Erythronate-4-phosphate dehydrogenase (pdxB) in Pseudomonas aeruginosa

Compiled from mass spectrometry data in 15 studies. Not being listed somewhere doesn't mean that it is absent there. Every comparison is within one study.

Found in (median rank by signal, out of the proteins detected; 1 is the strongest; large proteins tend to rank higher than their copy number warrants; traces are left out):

- pellicle biofilm [rank 580 of 1800 (1 study)]
- cultured cells (Pseudomonas aeruginosa with Pseudomonas phage WCHPA-P1) [rank 870 of 3400 (1 study)]
- cultured cells (Pseudomonas aeruginosa with Pseudomonas phage phiKZ) [rank 1200 of 3000 (2 studies, 1000 to 1300)]
- cultured cells [rank 1600 of 2900 (12 studies, middle half 1200 to 1800)]

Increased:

- Pseudomonas aeruginosa UCBPP-PA14 cells in MOPS minimal medium | nutrient-replete growth vs 48 h nitrogen starvation | 1.8x (n=4)

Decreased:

- Pseudomonas aeruginosa clinical isolate LESB58 grown in cation-adjusted Mueller-Hinton broth | carbenicillin (4 h) vs untreated 4 h control | 1.5x (n=4)

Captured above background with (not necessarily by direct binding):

- probe-labelled, biotin-enriched proteins from Pseudomonas aeruginosa PAO1 cells | heme probe IW02 vs DMSO | 2.7x (n=4)